**CELE_Y43F4B.9 methylated diphthine methylhydrolase in Caenorhabditis elegans**

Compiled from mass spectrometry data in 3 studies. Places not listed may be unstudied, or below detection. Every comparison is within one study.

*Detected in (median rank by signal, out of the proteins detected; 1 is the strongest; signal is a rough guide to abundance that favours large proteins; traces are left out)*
whole body [rank 2100 of 4900 (2 studies, 1200 to 3100)]

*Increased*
whole adult C. elegans worms | day 5 vs day 1 of adulthood, wild type | 2.7-fold (n=4)
whole adult C. elegans worms | day 15 vs day 1 of adulthood, wild type | 4-fold (n=4)

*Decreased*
whole L1 larvae of Caenorhabditis elegans lin-52(n771) mutants | UV-B (60 mJ/cm2, 6 h) vs mock treatment | 1.7-fold (n=5)